# PA3041 Transmembrane protein in Pseudomonas aeruginosa [Q9HZG7]

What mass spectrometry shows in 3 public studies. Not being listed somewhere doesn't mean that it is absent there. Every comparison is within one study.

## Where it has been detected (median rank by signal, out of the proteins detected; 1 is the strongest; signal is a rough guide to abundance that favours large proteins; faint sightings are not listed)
• cultured cells	#1800 of 3900 (3 studies, 1700 to 2500)

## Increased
• hydrogen peroxide (2 h) vs untreated 2 h control — Pseudomonas aeruginosa clinical isolate LESB58 grown in cation-adjusted Mueller-Hinton broth — 2.8-fold (n=4)
• carbenicillin (4 h) vs untreated 4 h control — Pseudomonas aeruginosa clinical isolate LESB58 grown in cation-adjusted Mueller-Hinton broth — 11-fold (n=4)
• piperacillin (4 h) vs untreated 4 h control — Pseudomonas aeruginosa clinical isolate LESB58 grown in cation-adjusted Mueller-Hinton broth — 2.4-fold (n=4)